**Chaperone protein ClpC2, chloroplastic (CLPC2) in Oryza sativa [Q2QVG9]**

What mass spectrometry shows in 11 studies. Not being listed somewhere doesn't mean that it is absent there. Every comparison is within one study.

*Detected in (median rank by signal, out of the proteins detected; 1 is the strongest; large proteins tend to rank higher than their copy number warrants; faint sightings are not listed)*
- leaf (Oryza sativa with Magnaporthe oryzae); #38 of 2300 (1 study)
- leaf; #95 of 6200 (7 studies, 23 to 370)
- seed; #270 of 6000 (1 study)
- anther; #150 of 1700 (1 study)
- seedling; #280 of 4200 (1 study)
- leaf (Oryza sativa with Schizotetranychus oryzae); #320 of 510 (1 study)
- shoot (Oryza sativa with Rhizoctonia solani); #950 of 4300 (1 study)
- shoot; #950 of 4300 (1 study)

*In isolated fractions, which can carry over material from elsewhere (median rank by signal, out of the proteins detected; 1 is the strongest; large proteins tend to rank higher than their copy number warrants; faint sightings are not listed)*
- chloroplasts, membranes; #44 of 440 (1 study)